**Homo sapiens Ubiquitin carboxyl-terminal hydrolase 37 (USP37) [Q86T82]**

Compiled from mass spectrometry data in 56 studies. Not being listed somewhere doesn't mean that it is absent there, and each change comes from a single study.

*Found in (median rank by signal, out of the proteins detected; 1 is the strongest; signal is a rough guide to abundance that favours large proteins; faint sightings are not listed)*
Merkel cell carcinoma xenograft tumor (Homo sapiens with Mus musculus) — rank 2100 of 11000 (1 study)
Huh7 cells — rank 4700 of 11000 (1 study)
embryoid bodies — rank 4500 of 9500 (1 study)
induced pluripotent stem cells — rank 4200 of 8000 (5 studies, 3800 to 5300)
OCI-Ly1 cells — rank 4400 of 7900 (1 study)
NALM-6 cells — rank 4600 of 8100 (1 study)
SEM cells — rank 4700 of 8100 (1 study)
HAP1 cells — rank 4800 of 8400 (3 studies, 4300 to 5600)
Jurkat cells — rank 5300 of 8400 (2 studies, 4200 to 6300)
D283 Med cells — rank 5700 of 9600 (1 study)
HEK293T cells — rank 5900 of 9600 (3 studies, 4600 to 6500)
MAST109 cells — rank 5700 of 8700 (1 study)
IMR-90 cells — rank 5800 of 8800 (1 study)
HEK293 cells — rank 5900 of 8700 (3 studies, 4400 to 7100)
HCT116 cells — rank 6400 of 9700 (2 studies, 5700 to 7100)
MDA-MB-468 cells — rank 6800 of 11000 (1 study)
iPSC-derived cardiomyocytes — rank 7500 of 11000 (1 study)
LS180 cells — rank 7500 of 11000 (1 study)

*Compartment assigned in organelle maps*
nucleus — U2OS cells, NCI-H1568 cells, NCI-H1975 cells, NCI-H2009 cells
nucleosol — HCC827 cells, MCF7 cells, NCI-H322 cells

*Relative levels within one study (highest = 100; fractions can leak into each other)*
CAL-51 cells 100, HCC38 cells 73, MCF7 cells 64, SUM149PT cells 63, down to T47D cells 43
MDA-MB-453 cells 100, HCC1599 cells 86, HCC2157 cells 60, MDA-MB-468 cells 59, down to SUM185PE cells 43

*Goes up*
cultured human cells (FamC set) | Torin plus CK2 inhibitor vs Torin alone | 1.4-fold (n=4)
human HCT116 colorectal cancer cells | BRG1 knockout after 8 months vs early time point | 1.6-fold (n=2)
human HEK293T cells | MLN4924 (2 µM, 24 h) vs DMSO | 2.6-fold (n=3)
human HEK293T cells | MLN4924 vs DMSO in complete medium | 2.6-fold (n=4)
human HEK293T cells | MLN4924 vs DMSO in cysteine-free medium | 2.4-fold (n=4)
human hTERT-RPE-1 cells synchronised with palbociclib | 6 h (S phase) vs 0 h after release from palbociclib arrest | 1.6-fold (n=2)
human hTERT-RPE-1 cells synchronised with palbociclib | 10 h (G2) vs 0 h after release from palbociclib arrest | 1.5-fold (n=2)
human hTERT-RPE-1 cells synchronised with palbociclib | 15 h (M/early G1) vs 0 h after release from palbociclib arrest | 1.4-fold (n=2)
human MCF7 breast cancer cells | tamoxifen-resistant (TAMR) cells with 4-hydroxytamoxifen vs parental cells in normal medium | 1.7-fold (n=3)
human SK-N-BE2 neuroblastoma cells | VZV infection (48 h) vs uninfected | 1.7-fold (n=12)

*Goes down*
human A431 epidermoid carcinoma cells | gefitinib (24 h) vs untreated, both with control siRNA | 1.5-fold (n=3)
human A431 epidermoid carcinoma cells | gefitinib (48 h) vs untreated, both with control siRNA | 2.1-fold (n=3)
human A431 epidermoid carcinoma cells | gefitinib (48 h) vs untreated, both with BCL6 siRNA | 1.5-fold (n=3)
cultured human cells | covalent PIN1 inhibitor CL41 vs DMSO | 1.5-fold (n=2)
embryoid bodies differentiated from human hi12 iPSCs vs human hi12 induced pluripotent stem cells | embryoid bodies vs iPSCs | 1.5-fold (n=3)
embryoid bodies differentiated from human H9 embryonic stem cells vs human H9 embryonic stem cells | embryoid body differentiation vs undifferentiated stem cells | 1.5-fold (n=3)
embryoid bodies differentiated from human HS980 embryonic stem cells vs human HS980 embryonic stem cells | embryoid body differentiation vs undifferentiated stem cells | 1.8-fold (n=3)
human HCC827 lung adenocarcinoma cells | gefitinib-resistant HCC827/GR vs parental HCC827 | quantified only in HCC827 parental (n=3)
human HCT116 cells with auxin-inducible degron-tagged UPF1 | auxin-induced UPF1 depletion (18 h) vs DMSO | 1.6-fold (n=5)
human HT29 colorectal cancer cells | PHD2 and GSTP1 double knockout vs control | 1.7-fold (n=3)
proliferative early-passage human IMR90 lung fibroblasts | serum starvation (0.01% FBS, 1 day) vs complete medium | quantified only in untreated (n=3)
H9 human embryonic stem cells differentiating into induced neurons by NGN2 induction | day 2 vs day 0 of neuronal differentiation | 1.4-fold (n=2)
H9 human embryonic stem cells differentiating into induced neurons by NGN2 induction | day 4 vs day 0 of neuronal differentiation | 2.1-fold (n=2)
H9 human embryonic stem cells differentiating into induced neurons by NGN2 induction | day 6 vs day 0 of neuronal differentiation | 2.1-fold (n=2)
H9 human embryonic stem cells differentiating into induced neurons by NGN2 induction | day 8 vs day 0 of neuronal differentiation | 3.3-fold (n=2); this study has 2 more such comparisons
human iPSC-derived cells carrying doxycycline-inducible NGN2, cultured feeder-free | day 7 of neuronal induction vs undifferentiated iPSCs | quantified only in iPSC (n=3)
human iPSC-derived cells carrying doxycycline-inducible NGN2, cultured feeder-free | day 14 of neuronal induction vs undifferentiated iPSCs | quantified only in iPSC (n=3)
human induced pluripotent stem cells differentiated into keratinocytes in culture | day 17 of differentiation vs day 0 | quantified only in Day 0 (n=5)
human KOLF2.1J iPSCs differentiated into neurons in culture | day 3 of neuronal differentiation vs undifferentiated iPSCs | 1.8-fold (n=5)
human KOLF2.1J iPSCs differentiated into neurons in culture | day 14 of neuronal differentiation vs undifferentiated iPSCs | quantified only in day 0 (n=5)
human MM.1S multiple myeloma cells | palbociclib (24 h) vs DMSO | 2.5-fold (n=2)
human MM.1S multiple myeloma cells | YKL-06-102 (24 h) vs DMSO | 2.3-fold (n=2)
human MM.1S multiple myeloma cells | E14 (1 µM, 18 h) vs DMSO | 2.6-fold (n=4)
human NCI-H1944 lung adenocarcinoma cells | IFN-γ (48 h) vs no IFN-γ, both with negative control siRNA | 1.4-fold (n=3)
human NCI-H1944 lung adenocarcinoma cells | IFN-γ (24 h) vs no IFN-γ, both with PTP4A1 siRNA | 1.3-fold (n=3)
human NCI-H1944 lung adenocarcinoma cells | IFN-γ (48 h) vs no IFN-γ, both with PTP4A1 siRNA | 1.9-fold (n=3)
human OMM2.5 uveal melanoma cells expressing Cas9 with a doxycycline-inducible CDS2 sgRNA | doxycycline-induced CDS2 knockout vs DMSO vehicle | 2.2-fold (n=3)
human PANC-1 pancreatic cancer cells | RMC-7977 (24 h) vs DMSO | 2.1-fold (n=3)
human PANC-1 pancreatic cancer cells | RMC-7977 (168 h) vs DMSO | 2.7-fold (n=3)
human PaTu-8988T pancreatic cancer cells | 5 uM brequinar (24 h) vs DMSO | 1.5-fold (n=3)
human SH-SY5Y neuroblastoma cells | differentiation for 10 days vs undifferentiated, wild type | quantified only in WT undifferentiated (n=3)
human naive pluripotent stem cells differentiated in 2D culture toward trophectoderm | 2% DMSO vs N2B27 medium without DMSO | 1.7-fold

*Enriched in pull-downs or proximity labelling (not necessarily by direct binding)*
anti-HA pull-downs of lysate from human BT549 breast cancer cells | HA-Ub-PA probe pull-down vs no-probe control | quantified only in HA-Ub-PA probe (n=2)
anti-HA pull-downs of lysate from human BT549 breast cancer cells | HA-Ub-VME probe pull-down vs no-probe control | quantified only in HA-Ub-VME probe (n=2)
anti-HA pull-downs from human SH-SY5Y neuroblastoma cell lysates | HA-Ub-PA probe pull-down vs no-probe control | quantified only in probe, DMSO (n=2)

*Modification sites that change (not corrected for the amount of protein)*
S138 phosphorylation (Q86T82): human retinal pigment epithelial cells | USP7 inhibitor (2 h) vs untreated | 1.7-fold higher (n=3)
S138 phosphorylation (Q86T82): human retinal pigment epithelial cells | USP7 inhibitor (4 h) vs untreated | 2.2-fold higher (n=2)
S138 phosphorylation (Q86T82): human retinal pigment epithelial cells | okadaic acid vs untreated | 2.3-fold higher (n=3)
S210 phosphorylation (Q86T82): human BL-2 Burkitt lymphoma cells | 30 min anti-IgM stimulation vs unstimulated, both with DMSO solvent | 1.5-fold higher (n=2)
S210 phosphorylation (Q86T82): human DLD-1 cells | 10% serum (10 min) vs untreated | 10-fold higher (n=4)
S210 phosphorylation (Q86T82): human HaCaT cells | 10% serum (10 min) vs untreated | 23-fold higher (n=4)
S210 phosphorylation (Q86T82): human HepG2 cells | 10% serum (10 min) vs untreated | 2.6-fold higher (n=4)
S210 phosphorylation (Q86T82): human ML-1 cells | 10% serum (10 min) vs untreated | 7.2-fold higher (n=4)
S301 phosphorylation (Q86T82): human BL-2 Burkitt lymphoma cells | 30 min anti-IgM stimulation vs unstimulated, both with DMSO solvent | 1.8-fold lower (n=2)
S462 phosphorylation (Q86T82): human OVCAR5 ovarian cancer cells | cisplatin for 24 h vs untreated, V5-CT45 cells | 2.3-fold higher (n=4)
S628 phosphorylation (Q86T82): human BL-2 Burkitt lymphoma cells | 30 min anti-IgM stimulation vs unstimulated, both with DMSO solvent | 1.5-fold higher (n=2)
S650 phosphorylation (Q86T82): human SU-DHL-4 cells | additional 10% serum (10 min) vs untreated | 9.9-fold higher (n=4)
S650 and/or S652 phosphorylation (Q86T82): human OVCAR5 ovarian cancer cells | cisplatin for 24 h vs untreated, V5-CT45 cells | 1.8-fold higher (n=4)
T191 phosphorylation (Q86T82): human DLD-1 cells | 10% serum (10 min) vs untreated | 1.5-fold lower (n=4)
T631 phosphorylation (Q86T82): human DLD-1 cells | 10% serum (10 min) vs untreated | 53-fold lower (n=4)